**RHTO_04310 (Aldehyde dehydrogenase), Rhodotorula toruloides**

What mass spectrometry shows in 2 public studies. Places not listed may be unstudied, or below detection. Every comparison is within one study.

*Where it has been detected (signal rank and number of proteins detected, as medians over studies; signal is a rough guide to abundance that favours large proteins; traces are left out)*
• cultured cells | #750 of 3100 (1 study)

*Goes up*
• Rhodotorula toruloides CBS 14 cells grown in batch bioreactor cultures under nitrogen limitation | xylose vs glucose as sole carbon source | 33x (n=3)
• Rhodotorula toruloides cells grown on xylose in batch bioreactors | 168 h late stationary phase vs 48 h exponential phase | 1.8x (n=3)

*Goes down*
• Rhodotorula toruloides cells grown on xylose in batch bioreactors | adapted strain with 20 mmol/L H2O2 (171 h) vs parental strain without H2O2 (168 h), both in late stationary phase | 3.1x (n=3)